== Gallus gallus Septin 9 (SEPT9) ==

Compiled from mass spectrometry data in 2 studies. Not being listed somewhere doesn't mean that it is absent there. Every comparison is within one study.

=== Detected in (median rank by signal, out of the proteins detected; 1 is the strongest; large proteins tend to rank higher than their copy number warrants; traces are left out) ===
DT40 cells  no. 380 of 6100 (1 study)
skeletal muscle  no. 300 of 1000 (1 study)
liver  no. 790 of 1200 (1 study)